# Proteome of soft, water-absorbing seeds of wild Cistus creticus [1-258 of 517]

Cistus creticus is a Mediterranean rockrose shrub. Many of its seeds have a hard, water-impermeable coat that enforces physical dormancy. Here, seeds from wild plants were dried, sorted by whether they took up water, and the 'soft', water-absorbing ones were ground whole for protein extraction with an acid-based lysis method. Annotated Cistus protein sequences were not available, so peptides were matched to the proteome of sea island cotton (Gossypium barbadense), and protein names are those of the cotton counterparts.

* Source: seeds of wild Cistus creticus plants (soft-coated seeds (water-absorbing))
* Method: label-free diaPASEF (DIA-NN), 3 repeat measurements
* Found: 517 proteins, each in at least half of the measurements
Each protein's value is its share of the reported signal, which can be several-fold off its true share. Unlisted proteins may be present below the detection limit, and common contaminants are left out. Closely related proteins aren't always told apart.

Uncharacterized protein (ES319_A09G175300v1) [A0A2P5XRA7]: 5.9%; Cupin type-1 domain-containing protein (GOBAR_AA12905) [A0A2P5XWK8]: 5.3%; Tr-type G domain-containing protein (GOBAR_AA25930) [A0A2P5WUJ9]: 4%; RNA helicase (GOBAR_AA13598) [A0A2P5XUN9]: 3.6%; Histone H2B (ES319_A05G090400v1) [A0A2P5VVW0]: 3.3%; Glyceraldehyde-3-phosphate dehydrogenase (GOBAR_AA27328) [A0A2P5WQK8]: 3%; Histone H2A (ES319_A08G025300v1) [A0A2P5VWU5]: 1.8%; Histone H4 (ES319_A01G233400v1) [A0A2P5SM35]: 1.8%; Glyceraldehyde-3-phosphate dehydrogenase (GOBAR_AA29938) [A0A2P5WI37]: 1.5%; Histone H3 (ES319_A02G141400v1) [A0A2P5R905]: 1.4%; Uncharacterized protein (GOBAR_AA03656) [A0A2P5YMV2]: 1.2%; SHSP domain-containing protein (ES319_A07G107000v1) [A0A2P5XH57]: 1.2%; Nucleoside diphosphate kinase (ES319_A08G149800v1) [A0A2P5VXR5]: 1.1%.
Cupin type-1 domain-containing protein (GOBAR_AA22160) [A0A2P5X598]: 1.1%; Heat shock protein 70 (GOBAR_AA18500) [A0A2P5XFP3]: 1%; Fructose-bisphosphate aldolase (ES319_A04G082700v1) [A0A2P5VYS9]: 0.97%; Malate dehydrogenase (ES319_A01G057100v1) [A0A2P5WNG9]: 0.88%; Uncharacterized protein (GOBAR_AA31942) [A0A2P5WCB4]: 0.84%; ATP synthase subunit alpha, mitochondrial (GOBAR_AA27520) [A0A2P5WPY1]: 0.69%; Uncharacterized protein (GOBAR_AA21601) [A0A2P5X6V7]: 0.66%; Ubiquitin-like domain-containing protein (GOBAR_AA13218) [A0A2P5XVL6]: 0.63%; RNA helicase (ES319_A10G061400v1) [A0A2P5XE16]: 0.61%; UDP-arabinopyranose mutase (GOBAR_AA39674) [A0A2P5VQE8]: 0.61%; Protein disulfide-isomerase (GOBAR_AA37281) [A0A2P5VX63]: 0.59%; Alcohol dehydrogenase-like N-terminal domain-containing protein (GOBAR_AA09496) [A0A2P5Y6G7]: 0.58%; Histone H2A (ES319_1Z016100v1) [A0A2P5SM06]: 0.57%.
Desiccation-related protein PCC13-62 (ES319_A09G256400v1) [A0A2P5W6M3]: 0.56%; phosphopyruvate hydratase (ES319_A01G222200v1) [A0A2P5WDJ4]: 0.52%; Mitochondrial outer membrane protein porin of 34 kDa (GOBAR_AA03450) [A0A2P5YNJ8]: 0.52%; GTP-binding nuclear protein (GOBAR_AA31958) [A0A2P5WCD1]: 0.5%; Small ribosomal subunit protein uS2 (GOBAR_AA16500) [A0A2P5XLD9]: 0.48%; Uncharacterized protein (GOBAR_AA13848) [A0A2P5XTX5]: 0.48%; malate dehydrogenase (GOBAR_AA15091) [A0A2P5XQD4]: 0.47%; 60S acidic ribosomal protein P0 (GOBAR_AA01926) [A0A2P5YSQ7]: 0.45%; ATP synthase subunit beta (GOBAR_AA14445) [A0A2P5XSB0]: 0.45%; Tr-type G domain-containing protein (GOBAR_AA38145) [A0A2P5VUR6]: 0.44%; Ribosomal protein L11 C-terminal domain-containing protein (ES319_D05G104600v1) [A0A2P5XUE0]: 0.44%; Xylose isomerase (GOBAR_AA05392) [A0A2P5YI13]: 0.43%; Beta-glucosidase (GOBAR_AA37458) [A0A2P5VWM7]: 0.43%.
Peptidase A1 domain-containing protein (GOBAR_AA11475) [A0A2P5Y0R0]: 0.42%; 40S ribosomal protein S4 (GOBAR_AA25644) [A0A2P5WV86]: 0.42%; Small ribosomal subunit protein uS10 domain-containing protein (ES319_D11G006400v1) [A0A2P5R6Y8]: 0.42%; 60S acidic ribosomal protein P2 (GOBAR_AA40312) [A0A2P5VNI9]: 0.41%; Lactoylglutathione lyase (GOBAR_AA00563) [A0A2P5YWM9]: 0.41%; Superoxide dismutase [Cu-Zn] (ES319_A13G115500v1) [A0A2P5YCL6]: 0.41%; Elongation factor EFG domain-containing protein (GOBAR_AA39740) [A0A2P5VQ94]: 0.41%; Large ribosomal subunit protein uL15/eL18 domain-containing protein (GOBAR_AA02558) [A0A2P5YQY5]: 0.41%; Peptidyl-prolyl cis-trans isomerase (ES319_A01G002300v1) [A0A2P5VVQ9]: 0.38%; Ribosomal protein L30 ferredoxin-like fold domain-containing protein (GOBAR_AA33041) [A0A2P5W981]: 0.38%; 5-methyltetrahydropteroyltriglutamate--homocysteine S-methyltransferase (ES319_A13G180600v1) [A0A2P5XR01]: 0.36%; phosphopyruvate hydratase (GOBAR_AA29653) [A0A2P5WIY0]: 0.35%; beta-glucosidase (GOBAR_AA26248) [A0A2P5WTK1]: 0.34%.
Ribosomal protein L34e (ES319_A04G176100v1) [A0A2P5QZY7]: 0.34%; DJ-1/PfpI domain-containing protein (GOBAR_AA28023) [A0A2P5WNJ0]: 0.34%; Uncharacterized protein (GOBAR_AA12035) [A0A2P5XZ32]: 0.34%; Adenosylhomocysteinase (ES319_A09G217200v1) [A0A2P5VUC5]: 0.33%; 14-3-3 domain-containing protein (ES319_A07G079200v1) [A0A2P5WNP6]: 0.33%; Xylose isomerase (GOBAR_AA13505) [A0A2P5XUW0]: 0.32%; Uncharacterized protein (ES319_A10G228700v1) [A0A2P5WU98]: 0.32%; Small ribosomal subunit protein uS7 domain-containing protein (ES319_A01G139800v1) [A0A2P5XQJ8]: 0.32%; Chaperone protein ClpB1 (GOBAR_AA24970) [A0A2P5WX87]: 0.32%; 40S ribosomal protein S8 (ES319_A13G151000v1) [A0A2P5XAW0]: 0.31%; glutathione transferase (ES319_D01G245700v1) [A0A2P5VPB3]: 0.3%; UDP-arabinopyranose mutase (ES319_A11G169700v1) [A0A2P5RRA7]: 0.3%; 40S ribosomal protein S16 (ES319_A04G144600v1) [A0A2P5WBH7]: 0.29%.
5-methyltetrahydropteroyltriglutamate--homocysteine S-methyltransferase (GOBAR_AA20050) [A0A2P5XBA9]: 0.29%; 40S ribosomal protein S6 (GOBAR_AA28855) [A0A2P5WL90]: 0.29%; Actin 1 (ES319_A11G234000v1) [A0A2P5Q7J5]: 0.28%; UTP--glucose-1-phosphate uridylyltransferase (GOBAR_AA20666) [A0A2P5X9I1]: 0.28%; Uncharacterized protein (ES319_A02G103600v1) [A0A2P5VXG6]: 0.28%; Proteasome subunit alpha type (ES319_A13G211100v1) [A0A2P5YQA7]: 0.28%; Small ribosomal subunit protein eS1 (ES319_A09G233400v1) [A0A2P5WJE6]: 0.27%; 40S ribosomal protein S14 (GOBAR_AA26900) [A0A2P5WRP6]: 0.27%; Chaperonin CPN60-2, mitochondrial (GOBAR_AA39139) [A0A2P5VRV2]: 0.27%; Actin (ES319_A13G021600v1) [A0A2P5WK25]: 0.27%; Large ribosomal subunit protein uL4 C-terminal domain-containing protein (ES319_A11G356600v1) [A0A2P5XEY2]: 0.26%; Glutathione peroxidase (ES319_A08G192800v1) [A0A2P5WPV7]: 0.26%; Lactoylglutathione lyase (GOBAR_AA30988) [A0A2P5WF00]: 0.26%.
Translation elongation factor EF1B beta/delta subunit guanine nucleotide exchange domain-containing protein (GOBAR_AA38844) [A0A2P5VST1]: 0.26%; Alpha-1,4 glucan phosphorylase (GOBAR_AA14212) [A0A2P5XST8]: 0.25%; SHSP domain-containing protein (ES319_A02G061300v1) [A0A2P5YMW3]: 0.25%; Starch synthase, chloroplastic/amyloplastic (GOBAR_AA23195) [A0A2P5X2B9]: 0.25%; Glucose-1-phosphate adenylyltransferase (GOBAR_AA36931) [A0A2P5VY52]: 0.24%; UDP-glucuronate decarboxylase (ES319_A10G235100v1) [A0A2P5Y0N8]: 0.24%; Ribosomal protein L22e (ES319_A12G138400v1) [A0A2P5YXC1]: 0.24%; Uncharacterized protein (GOBAR_AA29336) [A0A2P5WJT1]: 0.24%; Ribosomal protein L7/L12 C-terminal domain-containing protein (GOBAR_AA10413) [A0A2P5Y3N7]: 0.24%; 40S ribosomal protein S26 (GOBAR_AA40032) [A0A2P5VPC1]: 0.24%; Fructose-bisphosphate aldolase (ES319_A04G083100v1) [A0A2P5XXL7]: 0.24%; phosphoglucomutase (alpha-D-glucose-1,6-bisphosphate-dependent) (GOBAR_AA01403) [A0A2P5YU79]: 0.23%; Uncharacterized protein (ES319_A11G188000v1) [A0A2P5X7M4]: 0.23%.
RuBisCO large subunit-binding protein subunit alpha (ES319_A13G254100v1) [A0A2P5YC66]: 0.23%; ADP/ATP translocase (GOBAR_AA12460) [A0A2P5XXY2]: 0.23%; Uncharacterized protein (GOBAR_AA07435) [A0A2P5YCA4]: 0.23%; Calreticulin (ES319_A13G195800v1) [A0A2P5W1V2]: 0.23%; Ribosomal protein (GOBAR_AA23197) [A0A2P5X288]: 0.23%; Aconitate hydratase (GOBAR_AA08927) [A0A2P5Y7Y6]: 0.22%; aldehyde dehydrogenase (NAD(+)) (GOBAR_AA02925) [A0A2P5YQ21]: 0.22%; Uncharacterized protein (ES319_A12G017100v1) [A0A2P5YXF6]: 0.22%; 40S ribosomal protein S18 (GOBAR_AA14744) [A0A2P5XRB4]: 0.22%; Pectinesterase (GOBAR_AA34256) [A0A2P5W5V4]: 0.22%; Peptidyl-prolyl cis-trans isomerase (GOBAR_AA19866) [A0A2P5XBV3]: 0.22%; Ribosomal protein L22 (GOBAR_AA33992) [A0A2P5W6I2]: 0.21%; Prohibitin (ES319_A10G172800v1) [A0A2P5X7G0]: 0.21%.
Ribosomal protein L5 C-terminal domain-containing protein (GOBAR_AA19041) [A0A2P5QG72]: 0.2%; Aconitate hydratase (GOBAR_AA36705) [A0A2P5VYT7]: 0.2%; phosphoglucomutase (alpha-D-glucose-1,6-bisphosphate-dependent) (GOBAR_AA19885) [A0A2P5XBR3]: 0.2%; 60S ribosomal protein L6 (ES319_A01G142700v1) [A0A2P5XLM5]: 0.2%; RNA helicase (GOBAR_AA37295) [A0A2P5VX87]: 0.2%; Cell division cycle protein 48 homolog (GOBAR_AA08737) [A0A2P5Y8K9]: 0.2%; UTP--glucose-1-phosphate uridylyltransferase (GOBAR_AA37305) [A0A2P5VX40]: 0.2%; Endoplasmin homolog (GOBAR_AA12786) [A0A2P5XWV4]: 0.19%; Phospholipase D (GOBAR_AA24527) [A0A2P5WYJ2]: 0.19%; Ribosomal protein L32e (ES319_A07G099500v1) [A0A2P5QXG2]: 0.19%; Histidine kinase/HSP90-like ATPase domain-containing protein (GOBAR_AA11294) [A0A2P5Y1F1]: 0.19%; Uncharacterized protein (GOBAR_AA02144) [A0A2P5YS54]: 0.19%; 30S ribosomal protein S8, chloroplastic (ES319_A01G134900v1) [A0A2P5S6N0]: 0.19%.
Uncharacterized protein (ES319_A13G250500v1) [A0A2P5Y5R0]: 0.19%; RuBisCO large subunit-binding protein subunit beta, chloroplastic (GOBAR_AA35014) [A0A2P5W3L9]: 0.19%; small monomeric GTPase (ES319_A02G057400v1) [A0A2P5SKT9]: 0.18%; 60S ribosomal protein L23 (ES319_A02G046500v1) [A0A2P5SL85]: 0.18%; 26S proteasome regulatory subunit 6B homolog (GOBAR_AA19155) [A0A2P5XDS5]: 0.18%; Uncharacterized protein (ES319_A05G384500v1) [A0A2P5SJR6]: 0.18%; Peptidase A1 domain-containing protein (GOBAR_AA21537) [A0A2P5X727]: 0.18%; Uncharacterized protein (ES319_A01G001900v1) [A0A2P5X2J1]: 0.18%; 60S ribosomal protein L3 (ES319_A05G282800v1) [A0A2P5XTV4]: 0.18%; Large ribosomal subunit protein eL14 domain-containing protein (GOBAR_AA25390) [A0A2P5WW15]: 0.18%; 40S ribosomal protein S3 (ES319_D07G013900v1) [A0A2P5SD62]: 0.18%; Proteasome subunit alpha type (ES319_A11G066400v1) [A0A2P5YDJ6]: 0.18%; 40S ribosomal protein S24 (ES319_D13G202000v1) [A0A2P5VRW7]: 0.17%.
Tubulin beta chain (GOBAR_AA13022) [A0A2P5XWD8]: 0.17%; DNA sliding clamp PCNA (ES319_A13G246500v1) [A0A2P5XSX6]: 0.17%; 60S ribosomal protein L18a (ES319_A09G081400v1) [A0A2P5R6T9]: 0.17%; 60S ribosomal protein L27 (ES319_A07G198300v1) [A0A2P5X0G7]: 0.17%; NADP-dependent oxidoreductase domain-containing protein (GOBAR_AA05580) [A0A2P5YHF2]: 0.17%; Lipocalin/cytosolic fatty-acid binding domain-containing protein (ES319_A05G053100v1) [A0A2P5W825]: 0.17%; Cytochrome b5 heme-binding domain-containing protein (GOBAR_AA24653) [A0A2P5WY46]: 0.17%; Vacuolar proton pump subunit B (GOBAR_AA35340) [A0A2P5S7K7]: 0.17%; 6-phosphogluconolactonase (ES319_A12G258700v1) [A0A2P5VUS4]: 0.17%; V-type proton ATPase subunit a (GOBAR_AA29770) [A0A2P5WIJ5]: 0.16%; Glyceraldehyde-3-phosphate dehydrogenase (GOBAR_AA26788) [A0A2P5WS12]: 0.16%; Cytosol aminopeptidase domain-containing protein (GOBAR_AA38701) [A0A2P5VT49]: 0.16%; Annexin (GOBAR_AA12941) [A0A2P5XWG8]: 0.16%.
beta-glucosidase (GOBAR_AA30943) [A0A2P5WFB6]: 0.16%; Triosephosphate isomerase (ES319_A03G051700v1) [A0A2P5W701]: 0.16%; Proteasome subunit beta (ES319_A09G232600v1) [A0A2P5WJF6]: 0.16%; Uncharacterized protein (GOBAR_AA29249) [A0A2P5WK20]: 0.16%; phosphoenolpyruvate carboxylase (GOBAR_AA30925) [A0A2P5WF76]: 0.16%; S12 (ES319_A09G161800v1) [A0A2P5PWQ4]: 0.16%; Large ribosomal subunit protein uL30-like ferredoxin-like fold domain-containing protein (GOBAR_AA05199) [A0A2P5YIH8]: 0.15%; aconitate hydratase (GOBAR_AA28196) [A0A2P5WN26]: 0.15%; Catalase (GOBAR_AA22711) [A0A2P5X3N7]: 0.15%; Ras-related protein Rab7 (GOBAR_AA23872) [A0A2P5X0C9]: 0.15%; STI1 domain-containing protein (GOBAR_AA37547) [A0A2P5VWF2]: 0.15%; Aspartate aminotransferase (GOBAR_AA12072) [A0A2P5XZ31]: 0.15%; H(+)-exporting diphosphatase (ES319_A08G218600v1) [A0A2P5VUR0]: 0.15%.
Pyruvate kinase (GOBAR_AA27256) [A0A2P5WQN8]: 0.15%; Band 7 domain-containing protein (GOBAR_AA07051) [A0A2P5YD41]: 0.15%; Glutathione S-transferase (ES319_A13G169100v1) [A0A2P5XTG1]: 0.14%; Uncharacterized protein (ES319_A04G122900v1) [A0A2P5YW41]: 0.14%; TRASH domain-containing protein (ES319_A11G353700v1) [A0A2P5YHL0]: 0.14%; Fibronectin type III-like domain-containing protein (GOBAR_AA03777) [A0A2P5YMF3]: 0.14%; 40S ribosomal protein S25 (GOBAR_AA22217) [A0A2P5X526]: 0.14%; Plasma membrane ATPase (GOBAR_AA16092) [A0A2P5XMK1]: 0.14%; acetyl-CoA C-acyltransferase (GOBAR_AA04546) [A0A2P5YKC3]: 0.14%; Phosphoglycerate kinase (GOBAR_AA36425) [A0A2P5VZM2]: 0.14%; 40S ribosomal protein S19 (ES319_A09G258500v1) [A0A2P5WGK6]: 0.13%; Peptidase A1 domain-containing protein (GOBAR_AA04923) [A0A2P5YJC1]: 0.13%; Uncharacterized protein (GOBAR_AA01173) [A0A2P5YUY2]: 0.13%.
Cytochrome c domain-containing protein (ES319_A03G232900v1) [A0A2P5WIF4]: 0.13%; Large ribosomal subunit protein uL18 C-terminal eukaryotes domain-containing protein (GOBAR_AA36448) [A0A2P5VZM4]: 0.13%; DUF642 domain-containing protein (GOBAR_AA29330) [A0A2P5WJU0]: 0.13%; alcohol dehydrogenase (GOBAR_AA17021) [A0A2P5XJW7]: 0.13%; ATP-dependent 6-phosphofructokinase (PFK) [A0A2P5VUC7]: 0.13%; protein disulfide-isomerase (GOBAR_AA16817) [A0A2P5XKI4]: 0.13%; V-type proton ATPase catalytic subunit A (ES319_A05G119900v1) [A0A2P5VZT6]: 0.13%; CBS domain-containing protein (GOBAR_AA16340) [A0A2P5XLV7]: 0.12%; mitochondrial processing peptidase (GOBAR_AA29056) [A0A2P5WKL3]: 0.12%; succinate dehydrogenase (GOBAR_AA10518) [A0A2P5Y3J7]: 0.12%; Proteasome subunit alpha type (ES319_A02G185600v1) [A0A2P5X8Y0]: 0.12%; Aminopeptidase (GOBAR_AA23621) [A0A2P5X137]: 0.12%; Complex III subunit 9 (ES319_A09G148900v1) [A0A2P5VSG5]: 0.12%.
spermidine synthase (GOBAR_AA23630) [A0A2P5X143]: 0.12%; Actin (ES319_A08G004200v1) [A0A2P5X2M5]: 0.12%; 60S ribosomal protein L13 (GOBAR_AA39972) [A0A2P5VPH1]: 0.11%; 40S ribosomal protein S27 (GOBAR_AA32080) [A0A2P5WC01]: 0.11%; Proteasome subunit alpha type (GOBAR_AA10677) [A0A2P5Y2Y8]: 0.11%; Small ribosomal subunit protein uS15 N-terminal domain-containing protein (ES319_A07G158800v1) [A0A2P5W5E9]: 0.11%; Proteasome subunit alpha type (ES319_A10G054000v1) [A0A2P5YHM4]: 0.11%; Ferritin (GOBAR_AA01164) [A0A2P5YV29]: 0.11%; Alpha-mannosidase (GOBAR_AA01555) [A0A2P5YTU1]: 0.11%; 4-hydroxy-4-methyl-2-oxoglutarate aldolase (GOBAR_AA22268) [A0A2P5X4W0]: 0.11%; Large ribosomal subunit protein uL23 N-terminal domain-containing protein (GOBAR_AA12240) [A0A2P5XYI4]: 0.11%; proteasome endopeptidase complex (GOBAR_AA35324) [A0A2P5W2S6]: 0.11%; Plectin/eS10 N-terminal domain-containing protein (GOBAR_AA08407) [A0A2P5Y9H3]: 0.11%.
Uncharacterized protein (GOBAR_AA24509) [A0A2P5WYI2]: 0.11%; Phospholipase D (GOBAR_AA31863) [A0A2P5WCL6]: 0.11%; AAA+ ATPase domain-containing protein (ES319_A10G053100v1) [A0A2P5WV83]: 0.1%; Formate dehydrogenase, mitochondrial (ES319_A07G238200v1) [A0A2P5XMY3]: 0.1%; KOW domain-containing protein (ES319_D03G029600v1) [A0A2P5RUI9]: 0.1%; 2-oxoglutarate dehydrogenase, mitochondrial (GOBAR_AA14132) [A0A2P5XT32]: 0.1%; Reticulon-like protein (ES319_A12G243700v1) [A0A2P5X0W6]: 0.1%; MPN domain-containing protein (GOBAR_AA37018) [A0A2P5VXZ5]: 0.098%; Obg-like ATPase 1 (ES319_D10G005300v1) [A0A2P5VP24]: 0.098%; pyruvate decarboxylase (GOBAR_AA14790) [A0A2P5XR78]: 0.097%; Sucrose synthase (GOBAR_AA31609) [A0A2P5WDA5]: 0.096%; Isocitrate dehydrogenase [NADP] (GOBAR_AA01691) [A0A2P5YTF6]: 0.096%; tripeptidyl-peptidase II (GOBAR_AA10660) [A0A2P5Y374]: 0.096%.
40S ribosomal protein S28 (ES319_A01G139900v1) [A0A2P5YBC9]: 0.096%; Ribulose bisphosphate carboxylase large subunit C-terminal domain-containing protein (GOBAR_AA09598) [A0A2P5Y638]: 0.096%; Piwi domain-containing protein (GOBAR_AA16354) [A0A2P5XLR3]: 0.095%; UDP-glucose 6-dehydrogenase (GOBAR_AA35176) [A0A2P5W332]: 0.095%; Acetyltransferase component of pyruvate dehydrogenase complex (GOBAR_AA39438) [A0A2P5VR01]: 0.095%; Isocitrate dehydrogenase [NADP] (GOBAR_AA37304) [A0A2P5VX57]: 0.094%; 60S ribosomal protein L38 (GOBAR_AA15747) [A0A2P5XNH5]: 0.094%; Uncharacterized protein (ES319_A03G232600v1) [A0A2P5WIE9]: 0.094%; AAA+ ATPase domain-containing protein (GOBAR_AA26710) [A0A2P5WSE0]: 0.093%; GTP-binding protein (GOBAR_AA32228) [A0A2P5WBJ0]: 0.092%; Histidine kinase/HSP90-like ATPase domain-containing protein (GOBAR_AA08009) [A0A2P5YAR3]: 0.092%; transketolase (GOBAR_AA15398) [A0A2P5XPJ1]: 0.092%; alpha-glucan, water dikinase (GOBAR_AA11741) [A0A2P5XZZ3]: 0.092%.
60S ribosomal protein L37a (GOBAR_AA19715) [A0A2P5XC64]: 0.092%; dihydrolipoyllysine-residue succinyltransferase (ES319_A08G028700v1) [A0A2P5WZW9]: 0.091%; UDP-arabinopyranose mutase (GOBAR_AA03752) [A0A2P5YML9]: 0.09%; Proteasome subunit beta (ES319_A13G199400v1) [A0A2P5YAW8]: 0.09%; ADP/ATP translocase (GOBAR_AA22409) [A0A2P5X4L2]: 0.09%; ATP synthase subunit gamma (GOBAR_AA35535) [A0A2P5W231]: 0.089%; Ribonuclease (GOBAR_AA01564) [A0A2P5YU14]: 0.088%; Succinate dehydrogenase [ubiquinone] flavoprotein subunit, mitochondrial (GOBAR_AA20540) [A0A2P5X9V8]: 0.087%; Ribosomal protein L15 (ES319_A11G045600v1) [A0A2P5Y4W7]: 0.087%; Elongation factor 1-alpha (ES319_A01G229000v1) [A0A2P5RX88]: 0.086%; Galactokinase (GOBAR_AA33928) [A0A2P5W6Q9]: 0.084%; Alpha-L-arabinofuranosidase B arabinose-binding domain-containing protein (GOBAR_AA14894) [A0A2P5XQX1]: 0.083%; Glutaredoxin-dependent peroxiredoxin (ES319_A05G136200v1) [A0A2P5VZU4]: 0.083%.
Succinate-semialdehyde dehydrogenase, mitochondrial (GOBAR_AA04274) [A0A2P5YL35]: 0.083%; Tubulin alpha chain (ES319_A05G223600v1) [A0A2P5RIJ7]: 0.082%; KOW domain-containing protein (ES319_A08G244000v1) [A0A2P5XE73]: 0.082%; T-complex protein 1 subunit alpha (GOBAR_AA24884) [A0A2P5WXG3]: 0.082%; Small ribosomal subunit protein uS5 (ES319_A11G038200v1) [A0A2P5WYL6]: 0.082%; SNARE-complex protein Syntaxin-18 N-terminal domain-containing protein (GOBAR_AA01073) [A0A2P5YV43]: 0.082%; Ribosomal protein L29 (ES319_A13G109800v1) [A0A2P5Y303]: 0.081%; Uncharacterized protein (ES319_A11G220400v1) [A0A2P5VP33]: 0.081%; alpha-D-xyloside xylohydrolase (GOBAR_AA32141) [A0A2P5WBV0]: 0.081%; Uncharacterized protein (ES319_A13G136800v1) [A0A2P5YY05]: 0.08%; Calnexin homolog (GOBAR_AA28633) [A0A2P5WLV1]: 0.08%; Proteasome subunit beta (GOBAR_AA04103) [A0A2P5YLQ7]: 0.079%; Uncharacterized protein (GOBAR_AA34847) [A0A2P5W419]: 0.079%.
monodehydroascorbate reductase (NADH) (ES319_A09G146100v1) [A0A2P5YBG9]: 0.078%; Large ribosomal subunit protein uL6 alpha-beta domain-containing protein (ES319_A11G018600v1) [A0A2P5WWK6]: 0.077%; Malic enzyme (GOBAR_AA01709) [A0A2P5YTH0]: 0.077%; Alcohol dehydrogenase class-3 (GOBAR_AA19695) [A0A2P5XC95]: 0.077%; Ribosomal protein L15 (GOBAR_AA08800) [A0A2P5Y8B9]: 0.077%; Fructose-bisphosphate aldolase (ES319_A13G031800v1) [A0A2P5WJK4]: 0.077%; CCT-theta (GOBAR_AA13695) [A0A2P5XUB9]: 0.077%; Proteasome subunit alpha type (ES319_A05G269700v1) [A0A2P5XPB4]: 0.076%; Citrate synthase (GOBAR_AA06893) [A0A2P5YDK7]: 0.076%; Alpha-galactosidase (GOBAR_AA01262) [A0A2P5YUN6]: 0.075%; NADP-dependent oxidoreductase domain-containing protein (GOBAR_AA04888) [A0A2P5YJA8]: 0.075%.

Cupin-domain proteins, the family that includes the globulin storage proteins of seeds, rank near the top alongside histones, glyceraldehyde-3-phosphate dehydrogenase, translation elongation factors and a small heat shock protein. A desiccation-related protein also appears, consistent with a mature dry seed. Because matching relied on cotton sequences, less conserved proteins may be missed, and several abundant entries remain uncharacterized. Values are shares of total intensity, and the replicates are technical repeats of a single seed sample, so they show no biological variation.